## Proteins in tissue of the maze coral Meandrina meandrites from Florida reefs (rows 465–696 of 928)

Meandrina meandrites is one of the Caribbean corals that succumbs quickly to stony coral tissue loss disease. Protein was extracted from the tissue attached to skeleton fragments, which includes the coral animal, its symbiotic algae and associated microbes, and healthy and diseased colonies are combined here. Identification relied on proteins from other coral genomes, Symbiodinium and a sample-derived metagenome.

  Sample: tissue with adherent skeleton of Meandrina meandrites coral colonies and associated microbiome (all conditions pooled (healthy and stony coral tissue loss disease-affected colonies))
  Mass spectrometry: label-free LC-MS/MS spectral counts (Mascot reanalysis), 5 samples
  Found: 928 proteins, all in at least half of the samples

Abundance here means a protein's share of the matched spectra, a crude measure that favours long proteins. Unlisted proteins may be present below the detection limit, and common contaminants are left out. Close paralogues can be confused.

465. IDH1 – Isocitrate dehydrogenase from Desmophyllum pertusum  0.058%
466. OS493_039384 – Serpin domain-containing protein from Desmophyllum pertusum  0.058%
467. PEVE_00023810 – Dolichyl-diphosphooligosaccharide--protein glycosyltransferase subunit STT3A from Porites evermanni  0.057%
468. PMEA_00012062 – Testin from Pocillopora meandrina  0.057%
469. PMEA_00002099 – Spermatogenesis-associated protein 20-like TRX domain-containing protein from Pocillopora meandrina  0.057%
470. A0A2B4R4C2 – Dipeptidyl peptidase 3 from Stylophora pistillata  0.057%
471. PMEA_00011022 – peptidylprolyl isomerase from Pocillopora meandrina  0.056%
472. PMEA_00027792 – C2 domain-containing protein from Pocillopora meandrina  0.056%
473. A0A2B4SPU5 – Vacuolar protein sorting-associated protein 29 from Stylophora pistillata  0.056%
474. A0ABN8NVI3 – L-tryptophan decarboxylase PsiD-like domain-containing protein from Porites lobata  0.056%
475. OS493_016708 – beta-N-acetylhexosaminidase from Desmophyllum pertusum  0.056%
476. Clta – Clathrin light chain from Stylophora pistillata  0.056%
477. park7 – Protein DJ-1 from Stylophora pistillata  0.056%
478. LOC118403582 – Dolichyl-diphosphooligosaccharide--protein glycosyltransferase subunit STT3B from Branchiostoma floridae  0.056%
479. PEVE_00034773 – Uncharacterized protein from Porites evermanni  0.056%
480. A0A2B4SLQ6 – Alanine--glyoxylate aminotransferase 2, mitochondrial from Stylophora pistillata  0.056%
481. Selenbp1 – Selenium-binding protein 1 from Stylophora pistillata  0.056%
482. FUCA1_5 – alpha-L-fucosidase from Desmophyllum pertusum  0.056%
483. A0A2B4RZ68 – Ras-like protein rasC from Stylophora pistillata  0.056%
484. A0A2B4SPY5 – 2-amino-3-ketobutyrate coenzyme A ligase, mitochondrial from Stylophora pistillata  0.056%
485. A0A2B4SEK4 – Polyhomeotic-like protein 1 from Stylophora pistillata  0.056%
486. OLA1 – Obg-like ATPase 1 from Stylophora pistillata  0.056%
487. PMEA_00018429 – Peptidase S1 domain-containing protein from Pocillopora meandrina  0.055%
488. A0A2B4S254 – Isocitrate dehydrogenase from Stylophora pistillata  0.055%
489. Grhpr – Glyoxylate reductase/hydroxypyruvate reductase from Stylophora pistillata  0.055%
490. PMEA_00011148 – Integrin beta from Pocillopora meandrina  0.055%
491. PMEA_00004820 – 10-formyltetrahydrofolate dehydrogenase from Pocillopora meandrina  0.055%
492. PMEA_00035293 – L-type lectin-like domain-containing protein from Pocillopora meandrina  0.054%
493. A0ABN8QR49 – VP26B protein from Porites lobata  0.054%
494. A0A2B4S4D9 – Heterogeneous nuclear ribonucleoprotein U-like protein 1 from Stylophora pistillata  0.053%
495. A0AAU9XZ69 – Ribose-phosphate pyrophosphokinase N-terminal domain-containing protein from Pocillopora meandrina  0.053%
496. PMEA_00013097 – Haloacid dehalogenase-like hydrolase domain-containing protein 3 from Pocillopora meandrina  0.053%
497. A0AAD9UYP2 – Charged multivesicular body protein 4b from Acropora cervicornis  0.053%
498. PMEA_00007147 – UDP-N-acetylglucosamine diphosphorylase from Pocillopora meandrina  0.053%
499. A0AAD9V3F8 – non-specific serine/threonine protein kinase from Acropora cervicornis  0.053%
500. PMEA_00028538 – Saccharopine dehydrogenase from Pocillopora meandrina  0.053%
501. A0ABN8NKN2 – ZZ-type domain-containing protein from Porites lobata  0.053%
502. A0A2B4T0X6 – JNK-interacting protein from Stylophora pistillata  0.053%
503. PLOB_00000658 – Enoyl reductase (ER) domain-containing protein from Porites lobata  0.053%
504. PMEA_00005180 – C2 domain-containing protein from Pocillopora meandrina  0.053%
505. PMEA_00022887 – 4a-hydroxytetrahydrobiopterin dehydratase from Pocillopora meandrina  0.053%
506. A0ABN8R9T0 – Amidase domain-containing protein from Porites lobata  0.053%
507. PMEA_00023751 – CDGSH iron-sulfur domain-containing protein 2 homologue from Pocillopora meandrina  0.053%
508. A0ABN8LSS8 – Actin-related protein 2/3 complex subunit 4 from Porites evermanni  0.053%
509. A0AAD9Q9I7 – TOM1-like protein 2 from Acropora cervicornis  0.053%
510. OS493_020195 – FERM domain-containing protein from Desmophyllum pertusum  0.053%
511. PMEA_00027237 – thioredoxin-disulfide reductase (NADPH) from Pocillopora meandrina  0.053%
512. P5673_003122 – Sorting nexin-8 from Acropora cervicornis  0.053%
513. PLOB_00007217 – alpha-mannosidase from Porites lobata  0.053%
514. PMEA_00013345 – COMM domain-containing protein 1 from Pocillopora meandrina  0.053%
515. A0A2B4SJU0 – Large ribosomal subunit protein eL24 from Stylophora pistillata  0.053%
516. A0AAD9UVS8 – Small ribosomal subunit protein uS11 from Acropora cervicornis  0.052%
517. A0ABN8MS47 – Sorting nexin-3 from Porites lobata  0.052%
518. PMEA_00005099 – Histidine kinase/HSP90-like ATPase domain-containing protein from Pocillopora meandrina  0.052%
519. PMEA_00014264 – methylmalonyl-CoA mutase from Pocillopora meandrina  0.051%
520. A0A2B4S377 – Polyubiquitin-C from Stylophora pistillata  0.051%
521. PMEA_00005670 – Tyrosine-protein kinase from Pocillopora meandrina  0.051%
522. A0A2B4RR49 – aldehyde dehydrogenase (NAD(+)) from Stylophora pistillata  0.051%
523. Hdlbp – Vigilin from Stylophora pistillata  0.049%
524. A0A2B4RKE5 – Ectonucleotide pyrophosphatase/phosphodiesterase family member 3 from Stylophora pistillata  0.049%
525. PMEA_00022460 – Tyrosinase from Pocillopora meandrina  0.049%
526. PMEA_00035042 – Staphylococcal nuclease domain-containing protein 1 from Pocillopora meandrina  0.049%
527. PMEA_00026695 – Uncharacterized protein from Pocillopora meandrina  0.048%
528. PMEA_00034524 – Aminotransferase class V domain-containing protein from Pocillopora meandrina  0.048%
529. OS493_009222 – Xylose isomerase from Desmophyllum pertusum  0.048%
530. PEVE_00031656 – Sodium/potassium-transporting ATPase subunit alpha from Porites evermanni  0.048%
531. fech – Ferrochelatase, mitochondrial from Stylophora pistillata  0.048%
532. A0A2B4SBT3 – Raftlin from Stylophora pistillata  0.047%
533. AWC38_SpisGene8949 – 3-hydroxyanthranilate 3,4-dioxygenase from Stylophora pistillata  0.046%
534. A0AAU9WDV1 – G protein-coupled receptor kinase from Pocillopora meandrina  0.046%
535. TBL3_1 – Transducin (Beta)-like 3 from Desmophyllum pertusum  0.046%
536. P83863 – Histone H2B from Penaeus vannamei  0.046%
537. TUBA1D – Tubulin alpha-1D chain from Stylophora pistillata  0.046%
538. PMEA_00007292 – Creatinase from Pocillopora meandrina  0.046%
539. PMEA_00021348 – RZ-type domain-containing protein from Pocillopora meandrina  0.046%
540. AOC1_9 – Amine oxidase from Desmophyllum pertusum  0.046%
541. PMEA_00015567 – CAP N-terminal domain-containing protein from Pocillopora meandrina  0.046%
542. A0A2B4RI25 – acyl-CoA oxidase from Stylophora pistillata  0.046%
543. PMEA_00005976 – Sushi, von Willebrand factor type A, EGF and pentraxin domain-containing protein 1 from Pocillopora meandrina  0.046%
544. PMEA_00022885 – Ferritin from Pocillopora meandrina  0.046%
545. PMEA_00028214 – proteasome endopeptidase complex from Pocillopora meandrina  0.046%
546. OS493_020146 – Uncharacterized protein from Desmophyllum pertusum  0.045%
547. PMEA_00022829 – Glutathione reductase from Pocillopora meandrina  0.045%
548. RTN1 – Reticulon-like protein from Desmophyllum pertusum  0.045%
549. A0A2B4RYK6 – 40S ribosomal protein S27 from Stylophora pistillata  0.045%
550. PMEA_00008290 – G domain-containing protein from Pocillopora meandrina  0.045%
551. A0A2B4SPX3 – Probable D-lactate dehydrogenase, mitochondrial from Stylophora pistillata  0.045%
552. ACTR1A – Alpha-centractin from Desmophyllum pertusum  0.045%
553. Slc1a2 – Amino acid transporter from Stylophora pistillata  0.045%
554. AIFM3 – Apoptosis-inducing factor 3 from Stylophora pistillata  0.045%
555. PMEA_00028588 – protein disulfide-isomerase from Pocillopora meandrina  0.045%
556. PMEA_00021947 – E3 ubiquitin-protein ligase from Pocillopora meandrina  0.045%
557. A0AAU9XQ59 – Eukaryotic translation initiation factor 3 subunit A from Pocillopora meandrina  0.045%
558. PMEA_00034686 – Carboxypeptidase Q from Pocillopora meandrina  0.045%
559. P5673_026346 – Prohibitin from Acropora cervicornis  0.045%
560. Fam49b – Protein FAM49B from Stylophora pistillata  0.045%
561. PMEA_00006444 – Dynein heavy chain, cytoplasmic from Pocillopora meandrina  0.045%
562. PMEA_00028267 – Beta-catenin-interacting ICAT domain-containing protein from Pocillopora meandrina  0.045%
563. A0A2B4SWT3 – Neuronal calcium sensor 1 from Stylophora pistillata  0.045%
564. PMEA_00026128 – small monomeric GTPase from Pocillopora meandrina  0.045%
565. CKB – Creatine kinase B-type from Stylophora pistillata  0.045%
566. DHRS12 – Dehydrogenase/reductase SDR family member 12 from Stylophora pistillata  0.045%
567. PMEA_00004346 – Tumor protein D54 from Pocillopora meandrina  0.045%
568. A0A2B4RKY3 – Maestro heat-like repeat-containing protein family member 1 from Stylophora pistillata  0.045%
569. A0AAU9X8P8 – RNA helicase from Pocillopora meandrina  0.044%
570. A0A2B4RMG5 – Tyrosine-protein kinase from Stylophora pistillata  0.044%
571. PMEA_00018071 – AAA+ ATPase domain-containing protein from Pocillopora meandrina  0.044%
572. A0A2B4RT34 – Pre-mRNA-processing factor 39 from Stylophora pistillata  0.044%
573. A0AAU9WWB8 – NAD-dependent protein deacetylase from Pocillopora meandrina  0.044%
574. A0A2B4SLG2 – 60S ribosomal protein L18a from Stylophora pistillata  0.044%
575. SUCLA2 – Succinate--CoA ligase from Stylophora pistillata  0.044%
576. A0A2B4S1W5 – 40S ribosomal protein S14 from Stylophora pistillata  0.044%
577. PDHA1 – Pyruvate dehydrogenase E1 component subunit alpha from Desmophyllum pertusum  0.044%
578. A0AAD9QTM9 – Cytochrome c from Acropora cervicornis  0.044%
579. PMEA_00001139 – Uncharacterized protein from Pocillopora meandrina  0.044%
580. pdi-2 – Protein disulfide-isomerase from Stylophora pistillata  0.044%
581. STING1 – Stimulator of interferon genes protein 1 from Stylophora pistillata  0.044%
582. PMEA_00027031 – J domain-containing protein from Pocillopora meandrina  0.044%
583. PMEA_00011321 – VWFA domain-containing protein from Pocillopora meandrina  0.044%
584. A0ABN8LXW7 – 26S proteasome non-ATPase regulatory subunit 1 from Porites evermanni  0.044%
585. A0A2B4RQU1 – Glycosyl transferase family 1 domain-containing protein from Stylophora pistillata  0.044%
586. PMEA_00030227 – Xaa-Pro aminopeptidase 1 from Pocillopora meandrina  0.044%
587. PMEA_00007786 – GB1/RHD3-type G domain-containing protein from Pocillopora meandrina  0.044%
588. A0AAD9UZ17 – F-actin-capping protein subunit alpha from Acropora cervicornis  0.043%
589. PMEA_00003657 – Proteasome subunit beta from Pocillopora meandrina  0.043%
590. PMEA_00027514 – Kinesin-like protein 6 from Pocillopora meandrina  0.043%
591. PMEA_00002406 – Sorting nexin/Vps5-like C-terminal domain-containing protein from Pocillopora meandrina  0.043%
592. PMEA_00008350 – AMP deaminase from Pocillopora meandrina  0.043%
593. A0A2B4S9J3 – S-formylglutathione hydrolase from Stylophora pistillata  0.043%
594. A0A2B4SLA9 – Ornithine aminotransferase from Stylophora pistillata  0.043%
595. OS493_009735 – Dystrophin from Desmophyllum pertusum  0.042%
596. PMEA_00018644 – RRM domain-containing protein from Pocillopora meandrina  0.042%
597. tadh – Tauropine dehydrogenase from Stylophora pistillata  0.042%
598. MTCH2 – Mitochondrial carrier-like 2 from Stylophora pistillata  0.042%
599. PMEA_00021139 – Tropomodulin from Pocillopora meandrina  0.041%
600. A0A9X0CL20 – V-type proton ATPase subunit H from Desmophyllum pertusum  0.041%
601. A0A9W9YEM8 – Surfeit locus protein 4 from Desmophyllum pertusum  0.041%
602. A0AAD9Q9Q1 – Translocation protein SEC62 from Acropora cervicornis  0.041%
603. PMEA_00001301 – RNA-binding protein from Pocillopora meandrina  0.041%
604. A0AAD9V6V4 – High mobility group-T protein from Acropora cervicornis  0.04%
605. PMEA_00023718 – Annexin from Pocillopora meandrina  0.04%
606. SNTB1 – Beta-1-syntrophin from Stylophora pistillata  0.04%
607. AWC38_SpisGene7355 – Allene oxide synthase-lipoxygenase protein from Stylophora pistillata  0.04%
608. PMEA_00033720 – Septin from Pocillopora meandrina  0.04%
609. A0AAU9VR91 – AP-3 complex subunit beta from Pocillopora meandrina  0.039%
610. PEVE_00036252 – V-type proton ATPase subunit a from Porites evermanni  0.037%
611. PMEA_00022376 – WASH1 WAHD domain-containing protein from Pocillopora meandrina  0.037%
612. PEVE_00019361 – Transaldolase from Porites evermanni  0.037%
613. A0A2B4T0A4 – PB1 domain-containing protein from Stylophora pistillata  0.037%
614. PMEA_00020469 – Phospholipase A-2-activating protein from Pocillopora meandrina  0.037%
615. SEC22B – Vesicle-trafficking protein SEC22b from Desmophyllum pertusum  0.037%
616. A0A2B4S2R7 – Dihydrolipoyllysine-residue succinyltransferase component of 2-oxoglutarate dehydrogenase complex, mitochondrial from Stylophora pistillata  0.037%
617. A0AAD9R7C1 – Lissencephaly-1 homolog from Acropora cervicornis  0.037%
618. P5673_029748 – Laminin subunit alpha from Acropora cervicornis  0.037%
619. A0A2B4S3C1 – histidine--tRNA ligase from Stylophora pistillata  0.037%
620. PMEA_00012909 – Fas apoptotic inhibitory molecule 1 from Pocillopora meandrina  0.037%
621. Api5 – Apoptosis inhibitor 5 from Stylophora pistillata  0.037%
622. PMEA_00010479 – Cytochrome c oxidase subunit 5A, mitochondrial from Pocillopora meandrina  0.037%
623. PMEA_00024610 – Fibrinogen C-terminal domain-containing protein from Pocillopora meandrina  0.037%
624. DMD – Dystrophin from Stylophora pistillata  0.037%
625. PMEA_00021116 – calcium/calmodulin-dependent protein kinase from Pocillopora meandrina  0.037%
626. PMEA_00017373 – Steroid 21-hydroxylase from Pocillopora meandrina  0.037%
627. A0A2B4S1D2 – Estradiol 17-beta-dehydrogenase 12 from Stylophora pistillata  0.037%
628. PMEA_00017445 – Endothelin-converting enzyme 1 from Pocillopora meandrina  0.037%
629. A0A2B4S0M6 – Importin subunit alpha from Stylophora pistillata  0.037%
630. A0ABN8LKB3 – Small ribosomal subunit protein RACK1 from Porites evermanni  0.037%
631. PMEA_00023843 – Tubby C-terminal domain-containing protein from Pocillopora meandrina  0.037%
632. PMEA_00025525 – F5/8 type C domain-containing protein from Pocillopora meandrina  0.036%
633. PMEA_00023596 – Uncharacterized protein from Pocillopora meandrina  0.036%
634. A0AAU9XYK2 – 26S proteasome non-ATPase regulatory subunit 7 from Pocillopora meandrina  0.036%
635. ImpL3 – L-lactate dehydrogenase from Stylophora pistillata  0.036%
636. P5673_005975 – DNA damage-binding protein 1 from Acropora cervicornis  0.035%
637. LRRC16A – 4-hydroxy-4-methyl-2-oxoglutarate aldolase from Stylophora pistillata  0.035%
638. A0A2B4S1V7 – coproporphyrinogen oxidase from Stylophora pistillata  0.035%
639. A0A9W9YK40 – EH domain-containing protein 4 from Desmophyllum pertusum  0.035%
640. A0A2B4SSW8 – Vesicle-associated membrane protein 7 from Stylophora pistillata  0.035%
641. bhmt – Betaine--homocysteine S-methyltransferase 1 from Xenopus laevis  0.035%
642. PMEA_00029041 – Uncharacterized protein from Pocillopora meandrina  0.035%
643. PMEA_00019947 – UDENN domain-containing protein from Pocillopora meandrina  0.035%
644. PMEA_00020783 – Glutathione transferase from Pocillopora meandrina  0.035%
645. PEVE_00019209 – Dehydrogenase/reductase SDR family member 7 from Porites evermanni  0.035%
646. PMEA_00015134 – Delta(3,5)-Delta(2,4)-dienoyl-CoA isomerase, mitochondrial from Pocillopora meandrina  0.035%
647. Tm9sf2 – Transmembrane 9 superfamily member from Stylophora pistillata  0.035%
648. hoga1 – 4-hydroxy-2-oxoglutarate aldolase, mitochondrial from Stylophora pistillata  0.035%
649. PMEA_00015013 – ubiquitinyl hydrolase 1 from Pocillopora meandrina  0.035%
650. A0AAU9WUN6 – Signal peptidase complex subunit 3 from Pocillopora meandrina  0.035%
651. RDH13 – Retinol dehydrogenase 13 from Stylophora pistillata  0.035%
652. RPL3 – 60S ribosomal protein L3 from Stylophora pistillata  0.035%
653. PMEA_00028251 – Uncharacterized protein from Pocillopora meandrina  0.035%
654. eff – Ubiquitin-conjugating enzyme E2-17 kDa from Drosophila melanogaster  0.035%
655. A0A2B4RTB4 – Large ribosomal subunit protein eL21 from Stylophora pistillata  0.035%
656. PGM3 – Phosphoacetylglucosamine mutase from Stylophora pistillata  0.035%
657. P5673_006759 – COP9 signalosome complex subunit 3 from Acropora cervicornis  0.035%
658. PMEA_00025409 – Short-chain specific acyl-CoA dehydrogenase, mitochondrial from Pocillopora meandrina  0.035%
659. pme-5 – Poly [ADP-ribose] polymerase from Stylophora pistillata  0.035%
660. A0A2B4RI26 – Proteasome subunit alpha type from Stylophora pistillata  0.035%
661. PMEA_00021033 – ADAM10 endopeptidase from Pocillopora meandrina  0.035%
662. A0AAD9R6W5 – Ras-related protein Rab-35 from Acropora cervicornis  0.035%
663. RNMT – mRNA (guanine-N(7))-methyltransferase from Stylophora pistillata  0.035%
664. A0A2B4SZB7 – Nuclear migration protein nudC from Stylophora pistillata  0.035%
665. A0A2B4SKJ2 – Eukaryotic translation initiation factor 3 subunit B from Stylophora pistillata  0.035%
666. PEVE_00011452 – Large ribosomal subunit protein eL31 from Porites evermanni  0.035%
667. A0A2B4SBN8 – 40S ribosomal protein S19 from Stylophora pistillata  0.035%
668. PMEA_00009514 – Uncharacterized protein from Pocillopora meandrina  0.035%
669. PMEA_00005036 – Dehydrogenase/reductase SDR family member 6 from Pocillopora meandrina  0.035%
670. P5673_008855 – Valine--tRNA ligase from Acropora cervicornis  0.034%
671. AWC38_SpisGene18195 – Bifunctional 3'-phosphoadenosine 5'-phosphosulfate synthase from Stylophora pistillata  0.034%
672. A0A2B4SJQ5 – Glucosylceramidase from Stylophora pistillata  0.034%
673. ITGA9_2 – Integrin from Desmophyllum pertusum  0.034%
674. PMEA_00016417 – MHD domain-containing protein from Pocillopora meandrina  0.034%
675. PMEA_00022374 – xanthine dehydrogenase from Pocillopora meandrina  0.034%
676. PMEA_00015646 – E3 ubiquitin-protein ligase TRIM71 from Pocillopora meandrina  0.034%
677. NMT1 – phosphoethanolamine N-methyltransferase from Stylophora pistillata  0.034%
678. A0A2B4R4D8 – E3 ubiquitin-protein ligase TRIM71 from Stylophora pistillata  0.034%
679. A0A2B4SA46 – Cilia- and flagella-associated protein 52 from Stylophora pistillata  0.034%
680. A0A2B4SZZ8 – UDP-glucuronosyltransferase from Stylophora pistillata  0.034%
681. P5673_013144 – Uncharacterized protein from Acropora cervicornis  0.034%
682. MYO1C – Unconventional myosin-Ic from Stylophora pistillata  0.034%
683. NARS – asparagine--tRNA ligase from Stylophora pistillata  0.034%
684. PMEA_00028801 – Roadblock/LAMTOR2 domain-containing protein from Pocillopora meandrina  0.034%
685. A0A2B4SVJ6 – Aspartyl aminopeptidase from Stylophora pistillata  0.034%
686. AP2A2 – AP-1 complex subunit gamma from Desmophyllum pertusum  0.034%
687. A0A2B4RFK1 – Acetyltransferase component of pyruvate dehydrogenase complex from Stylophora pistillata  0.034%
688. OS493_036248 – Aminopeptidase from Desmophyllum pertusum  0.034%
689. A0A2B4S259 – 60S ribosomal protein L11 from Stylophora pistillata  0.034%
690. A0ABN8PBX4 – Barrier-to-autointegration factor from Porites lobata  0.034%
691. A0A2B4RVB6 – THO complex subunit 4-A from Stylophora pistillata  0.034%
692. NSFL1C – NSFL1 cofactor p47 from Desmophyllum pertusum  0.034%
693. PEVE_00019963 – 26S proteasome regulatory subunit 7 from Porites evermanni  0.034%
694. OS493_029259 – Enoyl reductase (ER) domain-containing protein from Desmophyllum pertusum  0.034%
695. A0ABN8LRH1 – Uncharacterized protein from Porites evermanni  0.034%
696. A0A9W9YZR1 – Aldehyde dehydrogenase 3 member B1 from Desmophyllum pertusum  0.034%